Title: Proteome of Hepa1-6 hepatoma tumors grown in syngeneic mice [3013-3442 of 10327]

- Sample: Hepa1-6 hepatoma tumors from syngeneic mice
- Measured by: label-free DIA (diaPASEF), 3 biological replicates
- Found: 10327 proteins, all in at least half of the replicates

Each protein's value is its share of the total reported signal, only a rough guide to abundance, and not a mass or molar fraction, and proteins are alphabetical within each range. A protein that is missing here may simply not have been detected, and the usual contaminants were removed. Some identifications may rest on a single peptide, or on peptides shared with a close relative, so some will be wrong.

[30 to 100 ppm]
Symbol	Protein name
Abhd12	Lysophosphatidylserine lipase ABHD12
Abhd16a	Phosphatidylserine lipase ABHD16A
Acap2	Arf-GAP with coiled-coil, ANK repeat and PH domain-containing protein 2
Acot8	Acyl-coenzyme A thioesterase 8
Actr10	Actin-related protein 10
Acy3	N-acyl-aromatic-L-amino acid amidohydrolase (carboxylate-forming)
Adamts16	A disintegrin and metalloproteinase with thrombospondin motifs 16
Adat1	tRNA-specific adenosine deaminase 1
Adnp	Activity-dependent neuroprotector homeobox protein
Agpat2	1-acyl-sn-glycerol-3-phosphate acyltransferase beta
Aim2	Interferon-inducible protein AIM2
Ak4	Adenylate kinase 4, mitochondrial
Akap1	A-kinase anchor protein 1, mitochondrial
Alg9	Alpha-1,2-mannosyltransferase ALG9
Ambp	Protein AMBP
Amdhd2	N-acetylglucosamine-6-phosphate deacetylase
Anapc4	Anaphase-promoting complex subunit 4
Anxa8	Annexin A8
Ap3s2	AP-3 complex subunit sigma-2
Apaf1	Apoptotic protease-activating factor 1
Apeh	Acylamino-acid-releasing enzyme
Apobec3	DNA dC->dU-editing enzyme APOBEC-3
App	Amyloid-beta precursor protein
Aqp1	Aquaporin-1
Aqr	RNA helicase aquarius
Araf	Serine/threonine-protein kinase A-Raf
Arfgap2	ADP-ribosylation factor GTPase-activating protein 2
Arhgap18	Rho GTPase-activating protein 18
Arhgap45	Rho GTPase-activating protein 45
Arhgef6	Rho guanine nucleotide exchange factor 6
Arih1	E3 ubiquitin-protein ligase ARIH1
Arl6ip1	ADP-ribosylation factor-like protein 6-interacting protein 1
Ascc3	Activating signal cointegrator 1 complex subunit 3
Atp6v1b1	V-type proton ATPase subunit B, kidney isoform
Azgp1	Zinc-alpha-2-glycoprotein
B3gnt3	N-acetyllactosaminide beta-1,3-N-acetylglucosaminyltransferase 3
Bckdha	2-oxoisovalerate dehydrogenase subunit alpha, mitochondrial
Bckdk	Branched-chain alpha-ketoacid dehydrogenase kinase
Bcs1l	Mitochondrial chaperone BCS1
Birc6	Dual E2 ubiquitin-conjugating enzyme/E3 ubiquitin-protein ligase BIRC6
Bnip1	Vesicle transport protein SEC20
Btf3	Transcription factor BTF3
C1qa	Complement C1q subcomponent subunit A
C5	Complement C5
Camk4	Calcium/calmodulin-dependent protein kinase type IV
Capn5	Calpain-5
Casp1	Caspase-1
Cast	Calpastatin
Cbr2	Carbonyl reductase [NADPH] 2
Cbr4	3-oxoacyl-[acyl-carrier-protein] reductase
Cc2d1b	Coiled-coil and C2 domain-containing protein 1B
Ccdc6	Coiled-coil domain-containing protein 6
Ccdc93	Coiled-coil domain-containing protein 93
Ccn2	CCN family member 2
Cd38	ADP-ribosyl cyclase/cyclic ADP-ribose hydrolase 1
Cdc40	Pre-mRNA-processing factor 17
Cdk5rap3	CDK5 regulatory subunit-associated protein 3
Cdk7	Cyclin-dependent kinase 7
Cep170	Centrosomal protein of 170 kDa
Cers6	Ceramide synthase 6
Cggbp1	CGG triplet repeat-binding protein 1
Chmp1a	Charged multivesicular body protein 1a
Chmp1b2	Charged multivesicular body protein 1B2
Chordc1	Cysteine and histidine-rich domain-containing protein 1
Ciao1	Probable cytosolic iron-sulfur protein assembly protein CIAO1
Clns1a	Methylosome subunit pICln
Clpb	Mitochondrial disaggregase
Cmpk2	UMP-CMP kinase 2, mitochondrial
Cnot2	CCR4-NOT transcription complex subunit 2
Cnot7	CCR4-NOT transcription complex subunit 7
Cog2	Conserved oligomeric Golgi complex subunit 2
Cog5	Conserved oligomeric Golgi complex subunit 5
Cog7	Conserved oligomeric Golgi complex subunit 7
Commd5	COMM domain-containing protein 5
Coq7	NADPH-dependent 3-demethoxyubiquinone 3-hydroxylase, mitochondrial
Cox7a2l	Cytochrome c oxidase subunit 7A2-like, mitochondrial
Cpsf2	Cleavage and polyadenylation specificity factor subunit 2
Creb1	Cyclic AMP-responsive element-binding protein 1
Crnkl1	Crooked neck-like protein 1
Csnk2a2	Casein kinase II subunit alpha'
Cul5	Cullin-5
Cwf19l1	CWF19-like protein 1
Cygb	Cytoglobin
Dars2	Aspartate--tRNA ligase, mitochondrial
Dctn3	Dynactin subunit 3
Ddx20	Probable ATP-dependent RNA helicase DDX20
Denr	Density-regulated protein
Dguok	Deoxyguanosine kinase, mitochondrial
Dhcr24	Delta(24)-sterol reductase
Dimt1	Dimethyladenosine transferase
Dnaaf10	Dynein axonemal assembly factor 10
Dnajb6	DnaJ homolog subfamily B member 6
Dnajc2	DnaJ homolog subfamily C member 2
Dnajc9	DnaJ homolog subfamily C member 9
Dnph1	5-hydroxymethyl-dUMP N-hydrolase
Dpf2	Zinc finger protein ubi-d4
Dpm3	Dolichol-phosphate mannosyltransferase subunit 3
Drap1	Dr1-associated corepressor
Dsp	Desmoplakin
Dst	Dystonin
Dtd1	D-aminoacyl-tRNA deacylase 1
Dusp3	Dual specificity protein phosphatase 3
Ear1	Eosinophil cationic protein 1
Echdc2	Enoyl-CoA hydratase domain-containing protein 2, mitochondrial
Eed	Polycomb protein EED
Egln1	Egl nine homolog 1
Eif2ak2	Interferon-induced, double-stranded RNA-activated protein kinase
Eif2b4	Translation initiation factor eIF2B subunit delta
Eif4b	Eukaryotic translation initiation factor 4B
Elp2	Elongator complex protein 2
Enpp4	Bis(5'-adenosyl)-triphosphatase enpp4
Epn2	Epsin-2
Erg28	Ergosterol biosynthetic protein 28 homolog
Esam	Endothelial cell-selective adhesion molecule
Exoc1	Exocyst complex component 1
Exoc3	Exocyst complex component 3
Exosc7	Exosome complex exonuclease RRP42
Exosc8	Exosome complex component RRP43
Fcgr1	High affinity immunoglobulin gamma Fc receptor I
Fmr1	Fragile X messenger ribonucleoprotein 1
Fnbp1	Formin-binding protein 1
Fndc3a	Fibronectin type-III domain-containing protein 3A
Fnta	Protein farnesyltransferase/geranylgeranyltransferase type-1 subunit alpha
Fto	Alpha-ketoglutarate-dependent dioxygenase FTO
Gabpa	GA-binding protein alpha chain
Galm	Galactose mutarotase
Galnt2	Polypeptide N-acetylgalactosaminyltransferase 2
Gatad2b	Transcriptional repressor p66-beta
Gatm	Glycine amidinotransferase, mitochondrial
Gcsh	Glycine cleavage system H protein, mitochondrial
Gde1	Glycerophosphodiester phosphodiesterase 1
Gemin5	Gem-associated protein 5
Gigyf2	GRB10-interacting GYF protein 2
Glipr2	Golgi-associated plant pathogenesis-related protein 1
Gmfb	Glia maturation factor beta
Gmfg	Glia maturation factor gamma
Gng10	Guanine nucleotide-binding protein G(I)/G(S)/G(O) subunit gamma-10
Gnl3	Guanine nucleotide-binding protein-like 3
Golga2	Golgin subfamily A member 2
Golga7	Golgin subfamily A member 7
Gpc1	Glypican-1
Gpkow	G-patch domain and KOW motifs-containing protein
Grk2	Beta-adrenergic receptor kinase 1
Grpel2	GrpE protein homolog 2, mitochondrial
Grsf1	G-rich sequence factor 1
Gsk3a	Glycogen synthase kinase-3 alpha
Gstm5	Glutathione S-transferase Mu 5
Gstz1	Maleylacetoacetate isomerase
Gtf2a1	Transcription initiation factor IIA subunit 1
Gtf2b	Transcription initiation factor IIB
H2-Q8	H-2 class I histocompatibility antigen, Q8 alpha chain
H2bc1	Histone H2B type 1-A
Hagh	Hydroxyacylglutathione hydrolase, mitochondrial
Hbb-b2	Hemoglobin subunit beta-2
Hdac2	Histone deacetylase 2
Heatr3	HEAT repeat-containing protein 3
Hectd1	E3 ubiquitin-protein ligase HECTD1
Hibch	3-hydroxyisobutyryl-CoA hydrolase, mitochondrial
Hic2	Hypermethylated in cancer 2 protein
Hook3	Protein Hook homolog 3
Hspbp1	Hsp70-binding protein 1
Htatip2	Protein HTATIP2
Iah1	Isoamyl acetate-hydrolyzing esterase 1 homolog
Ifi205a	Interferon-activable protein 205-A
Igf2bp1	Insulin-like growth factor 2 mRNA-binding protein 1
Igf2r	Cation-independent mannose-6-phosphate receptor
Ikbip	Inhibitor of nuclear factor kappa-B kinase-interacting protein
Ikbkb	Inhibitor of nuclear factor kappa-B kinase subunit beta
Ilvbl	2-hydroxyacyl-CoA lyase 2
Ints1	Integrator complex subunit 1
Ints11	Integrator complex subunit 11
Ipo11	Importin-11
Irf2bpl	Probable E3 ubiquitin-protein ligase IRF2BPL
Isca2	Iron-sulfur cluster assembly 2 homolog, mitochondrial
Isoc2a	Isochorismatase domain-containing protein 2A
Itgax	Integrin alpha-X
Itih3	Inter-alpha-trypsin inhibitor heavy chain H3
Itsn1	Intersectin-1
Iws1	Protein IWS1 homolog
Jup	Junction plakoglobin
Khdrbs3	KH domain-containing, RNA-binding, signal transduction-associated protein 3
Kiaa2013	Uncharacterized protein KIAA2013
Klc1	Kinesin light chain 1
Klkb1	Plasma kallikrein
Kti12	Protein KTI12 homolog
L2hgdh	L-2-hydroxyglutarate dehydrogenase, mitochondrial
Lactb	Serine beta-lactamase-like protein LACTB, mitochondrial
Lamtor2	Ragulator complex protein LAMTOR2
Lamtor5	Ragulator complex protein LAMTOR5
Las1l	Ribosomal biogenesis protein LAS1L
Ldah	Lipid droplet-associated hydrolase
Ldhb	L-lactate dehydrogenase B chain
Ldlrad3	Low-density lipoprotein receptor class A domain-containing protein 3
Lemd3	Inner nuclear membrane protein Man1
Lgalsl	Galectin-related protein
Lig3	DNA ligase 3
Lin7a	Protein lin-7 homolog A
Lrmda	Leucine-rich melanocyte differentiation-associated protein
Lrrc8c	Volume-regulated anion channel subunit LRRC8C
Lsm14a	Protein LSM14 homolog A
Lss	Lanosterol synthase
Lyn	Tyrosine-protein kinase Lyn
Lyz2	Lysozyme C-2
Mak16	Protein MAK16 homolog
Man1a2	Mannosyl-oligosaccharide 1,2-alpha-mannosidase IB
Map7d1	MAP7 domain-containing protein 1
Mapkapk2	MAP kinase-activated protein kinase 2
Marchf5	E3 ubiquitin-protein ligase MARCHF5
Marcks	Myristoylated alanine-rich C-kinase substrate
Mboat7	Membrane-bound acylglycerophosphatidylinositol O-acyltransferase MBOAT7
Mcts1	Malignant T-cell-amplified sequence 1
Me2	NAD-dependent malic enzyme, mitochondrial
Me3	NADP-dependent malic enzyme, mitochondrial
Med21	Mediator of RNA polymerase II transcription subunit 21
Mgmt	Methylated-DNA--protein-cysteine methyltransferase
Mical1	[F-actin]-monooxygenase MICAL1
Mmp14	Matrix metalloproteinase-14
Mospd2	Motile sperm domain-containing protein 2
Mrm1	rRNA methyltransferase 1, mitochondrial
Mrpl16	Large ribosomal subunit protein uL16m
Mrpl17	Large ribosomal subunit protein bL17m
Mrpl4	Large ribosomal subunit protein uL4m
Mrpl45	Large ribosomal subunit protein mL45
Mrps16	Small ribosomal subunit protein bS16m
Mrps24	Small ribosomal subunit protein uS3m
Mrps31	Small ribosomal subunit protein mS31
Mrrf	Ribosome-recycling factor, mitochondrial
Mta1	Metastasis-associated protein MTA1
Mtfr1l	Mitochondrial fission regulator 1-like
Mtif2	Translation initiation factor IF-2, mitochondrial
Mtmr2	Phosphatidylinositol-3,5-bisphosphate 3-phosphatase MTMR2
Mtor	Serine/threonine-protein kinase mTOR
Mycbp2	E3 ubiquitin-protein ligase MYCBP2
Mylk	Myosin light chain kinase, smooth muscle
Myo1g	Unconventional myosin-Ig
Myo7a	Unconventional myosin-VIIa
Naa35	N-alpha-acetyltransferase 35, NatC auxiliary subunit
Nat2	Arylamine N-acetyltransferase 2
Ncapd2	Condensin complex subunit 1
Nck1	SH2/SH3 adapter protein Nck1
Ndufa11	NADH dehydrogenase [ubiquinone] 1 alpha subcomplex subunit 11
Ndufa5	NADH dehydrogenase [ubiquinone] 1 alpha subcomplex subunit 5
Ndufaf4	NADH dehydrogenase [ubiquinone] 1 alpha subcomplex assembly factor 4
Ndufs5	NADH dehydrogenase [ubiquinone] iron-sulfur protein 5
Ndufs6	NADH dehydrogenase [ubiquinone] iron-sulfur protein 6, mitochondrial
Nfix	Nuclear factor 1 X-type
Nfkb1	Nuclear factor NF-kappa-B p105 subunit
Nfyc	Nuclear transcription factor Y subunit gamma
Nhej1	Non-homologous end-joining factor 1
Nipbl	Nipped-B-like protein
Nle1	Notchless protein homolog 1
Nmd3	60S ribosomal export protein NMD3
Nop16	Nucleolar protein 16
Nrf1	Nuclear respiratory factor 1
Nsa2	Ribosome biogenesis protein NSA2 homolog
Nudt16l1	Tudor-interacting repair regulator protein
Nup50	Nuclear pore complex protein Nup50
Oas1a	2'-5'-oligoadenylate synthase 1A
Ormdl2	ORM1-like protein 2
Osbpl11	Oxysterol-binding protein-related protein 11
Osbpl8	Oxysterol-binding protein-related protein 8
P2rx7	P2X purinoceptor 7
Pak4	Serine/threonine-protein kinase PAK 4
Papss2	Bifunctional 3'-phosphoadenosine 5'-phosphosulfate synthase 2
Parl	Presenilin-associated rhomboid-like protein, mitochondrial
Parp4	Protein mono-ADP-ribosyltransferase PARP4
Parvb	Beta-parvin
Pcid2	PCI domain-containing protein 2
Pde6b	Rod cGMP-specific 3',5'-cyclic phosphodiesterase subunit beta
Pde9a	High affinity cGMP-specific 3',5'-cyclic phosphodiesterase 9A
Pecr	Peroxisomal trans-2-enoyl-CoA reductase
Pggt1b	Geranylgeranyl transferase type-1 subunit beta
Phax	Phosphorylated adapter RNA export protein
Phc2	Polyhomeotic-like protein 2
Phf14	PHD finger protein 14
Phlda1	Pleckstrin homology-like domain family A member 1
Pigt	GPI-anchor transamidase component PIGT
Pik3c2a	Phosphatidylinositol 4-phosphate 3-kinase C2 domain-containing subunit alpha
Pin1	Peptidyl-prolyl cis-trans isomerase NIMA-interacting 1
Pklr	Pyruvate kinase PKLR
Pkn1	Serine/threonine-protein kinase N1
Pkn2	Serine/threonine-protein kinase N2
Plaur	Urokinase plasminogen activator surface receptor
Pld3	5'-3' exonuclease PLD3
Pld4	5'-3' exonuclease PLD4
Plek	Pleckstrin
Plekho2	Pleckstrin homology domain-containing family O member 2
Pls1	Plastin-1
Plscr3	Phospholipid scramblase 3
Pofut1	GDP-fucose protein O-fucosyltransferase 1
Pofut2	GDP-fucose protein O-fucosyltransferase 2
Pola1	DNA polymerase alpha catalytic subunit
Poldip3	Polymerase delta-interacting protein 3
Polg	DNA polymerase subunit gamma-1
Polr2j	DNA-directed RNA polymerase II subunit RPB11
Ppan	Suppressor of SWI4 1 homolog
Ppil4	Peptidyl-prolyl cis-trans isomerase-like 4
Ppp1r10	Serine/threonine-protein phosphatase 1 regulatory subunit 10
Ppp1r13l	RelA-associated inhibitor
Ppwd1	Peptidylprolyl isomerase domain and WD repeat-containing protein 1
Prcp	Lysosomal Pro-X carboxypeptidase
Prickle1	Prickle-like protein 1
Prkab1	5'-AMP-activated protein kinase subunit beta-1
Prmt3	Protein arginine N-methyltransferase 3
Prpf38b	Pre-mRNA-splicing factor 38B
Prrc2a	Protein PRRC2A
Psmg1	Proteasome assembly chaperone 1
Ptges2	Prostaglandin E synthase 2
Ptgr1	Prostaglandin reductase 1
Ptgs1	Prostaglandin G/H synthase 1
Ptpn9	Tyrosine-protein phosphatase non-receptor type 9
Pwp1	Periodic tryptophan protein 1 homolog
Pwp2	Periodic tryptophan protein 2 homolog
R3hdm2	R3H domain-containing protein 2
Rab12	Ras-related protein Rab-12
Rab31	Ras-related protein Rab-31
Rab3gap1	Rab3 GTPase-activating protein catalytic subunit
Rab3gap2	Rab3 GTPase-activating protein non-catalytic subunit
Rab8a	Ras-related protein Rab-8A
Rabep1	Rab GTPase-binding effector protein 1
Rabggtb	Geranylgeranyl transferase type-2 subunit beta
Rad50	DNA repair protein RAD50
Rai14	Ankycorbin
Ralgapa2	Ral GTPase-activating protein subunit alpha-2
Rars2	Probable arginine--tRNA ligase, mitochondrial
Rb1cc1	RB1-inducible coiled-coil protein 1
Rbbp5	Retinoblastoma-binding protein 5
Rbm10	RNA-binding protein 10
Rcl1	RNA 3'-terminal phosphate cyclase-like protein
Rcn3	Reticulocalbin-3
Rcor1	REST corepressor 1
Reps1	RalBP1-associated Eps domain-containing protein 1
Rheb	GTP-binding protein Rheb
Rnf40	E3 ubiquitin-protein ligase BRE1B
Rpa2	Replication protein A 32 kDa subunit
Rpl32-ps	Putative large ribosomal subunit protein eL32'
Rpl7l1	Large ribosomal subunit protein uL30-like 1
Rwdd1	RWD domain-containing protein 1
Sco2	Protein SCO2 homolog, mitochondrial
Scyl1	N-terminal kinase-like protein
Sel1l	Protein sel-1 homolog 1
Selenoh	Selenoprotein H
Serinc1	Serine incorporator 1
Serpine2	Glia-derived nexin
Setd7	Histone-lysine N-methyltransferase SETD7
Sfn	14-3-3 protein sigma
Sfr1	Swi5-dependent recombination DNA repair protein 1 homolog
Sigmar1	Sigma non-opioid intracellular receptor 1
Slc25a20	Mitochondrial carnitine/acylcarnitine carrier protein
Slc25a30	Kidney mitochondrial carrier protein 1
Slc25a51	Mitochondrial nicotinamide adenine dinucleotide transporter SLC25A51
Slc27a4	Long-chain fatty acid transport protein 4
Slc4a7	Sodium bicarbonate cotransporter 3
Sltm	SAFB-like transcription modulator
Smad4	Mothers against decapentaplegic homolog 4
Smg7	Nonsense-mediated mRNA decay factor SMG7
Smpd3	Sphingomyelin phosphodiesterase 3
Smpd4	Sphingomyelin phosphodiesterase 4
Snx17	Sorting nexin-17
Snx4	Sorting nexin-4
Sord	Sorbitol dehydrogenase
Spin1	Spindlin-1
Sptlc1	Serine palmitoyltransferase 1
Sptlc2	Serine palmitoyltransferase 2
Ssu72	RNA polymerase II subunit A C-terminal domain phosphatase SSU72
Stam	Signal transducing adapter molecule 1
Stambp	STAM-binding protein
Ston1	Stonin-1
Strn4	Striatin-4
Swi5	DNA repair protein SWI5 homolog
Sympk	Symplekin
Synj2bp	Synaptojanin-2-binding protein
Sypl1	Synaptophysin-like protein 1
Tbl2	Transducin beta-like protein 2
Tfam	Transcription factor A, mitochondrial
Thoc6	THO complex subunit 6 homolog
Thyn1	Thymocyte nuclear protein 1
Tkfc	Triokinase/FMN cyclase
Tle1	Transducin-like enhancer protein 1
Tmem245	Transmembrane protein 245
Tmem263	Transmembrane protein 263
Tmod1	Tropomodulin-1
Tmx4	Thioredoxin-related transmembrane protein 4
Tnnc2	Troponin C, skeletal muscle
Tollip	Toll-interacting protein
Tom1l2	TOM1-like protein 2
Tomm5	Mitochondrial import receptor subunit TOM5 homolog
Tomm6	Mitochondrial import receptor subunit TOM6 homolog
Tra2b	Transformer-2 protein homolog beta
Trappc4	Trafficking protein particle complex subunit 4
Trappc5	Trafficking protein particle complex subunit 5
Trim33	E3 ubiquitin-protein ligase TRIM33
Trim65	E3 ubiquitin-protein ligase TRIM65
Trio	Triple functional domain protein
Trip13	Pachytene checkpoint protein 2 homolog
Trmt61a	tRNA (adenine(58)-N(1))-methyltransferase catalytic subunit TRMT61A
Tut7	Terminal uridylyltransferase 7
Txlna	Alpha-taxilin
Txnrd2	Thioredoxin reductase 2, mitochondrial
Uba5	Ubiquitin-like modifier-activating enzyme 5
Ube2c	Ubiquitin-conjugating enzyme E2 C
Ube2e3	Ubiquitin-conjugating enzyme E2 E3
Ube2h	Ubiquitin-conjugating enzyme E2 H
Ube2r2	Ubiquitin-conjugating enzyme E2 R2
Ube2t	Ubiquitin-conjugating enzyme E2 T
Ubxn4	UBX domain-containing protein 4
Uevld	Ubiquitin-conjugating enzyme E2 variant 3
Usp16	Ubiquitin carboxyl-terminal hydrolase 16
Usp19	Ubiquitin carboxyl-terminal hydrolase 19
Vamp7	Vesicle-associated membrane protein 7
Vill	Villin-like protein
Vps16	Vacuolar protein sorting-associated protein 16 homolog
Vps35l	VPS35 endosomal protein-sorting factor-like
Vps39	Vam6/Vps39-like protein
Vps4a	Vacuolar protein sorting-associated protein 4A
Vps51	Vacuolar protein sorting-associated protein 51 homolog
Washc1	WASH complex subunit 1
Wdr4	tRNA (guanine-N(7)-)-methyltransferase non-catalytic subunit WDR4
Wdr48	WD repeat-containing protein 48
Wdr82	WD repeat-containing protein 82
Wiz	Protein Wiz
Wwp1	NEDD4-like E3 ubiquitin-protein ligase WWP1
Xpot	Exportin-T
Xrn1	5'-3' exoribonuclease 1
Yars2	Tyrosine--tRNA ligase, mitochondrial
Yipf3	Protein YIPF3
Yrdc	Threonylcarbamoyl-AMP synthase
Zc3hc1	Zinc finger C3HC-type protein 1
Zfpl1	Zinc finger protein-like 1
Znf638	Zinc finger protein 638